PI 16:0_22:5

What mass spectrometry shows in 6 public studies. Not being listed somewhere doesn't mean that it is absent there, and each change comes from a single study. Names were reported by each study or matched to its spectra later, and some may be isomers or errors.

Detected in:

blood plasma (Homo sapiens)  2 studies
tongue (Homo sapiens)  1 study
MDA-MB-231 cells (Homo sapiens)  1 study
liver (Mus musculus)  1 study
lung (Mus musculus)  1 study
lung (Mus musculus with Mycobacterium tuberculosis)  1 study
KPC cells (Mus musculus)  1 study

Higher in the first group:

4 weeks after Mycobacterium tuberculosis infection vs uninfected [lung of adult female BALB/c mice]: 2.5× (n=6)
12 weeks after Mycobacterium tuberculosis infection vs uninfected [lung of adult female BALB/c mice]: 3.4× (n=5)
Zeb1 stable knockdown vs shCtrl control [human MDA-MB-231 breast cancer cells]: 2.9× (n=9)

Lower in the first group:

chronic 10% CCl4 vs olive oil control [liver of adult male mice]: 1.8× (n=6)
acute 1% CCl4 vs olive oil control [liver of adult male mice]: 2.5× (n=6)
acute 5% CCl4 vs olive oil control [liver of adult male mice]: 1.9× (n=6)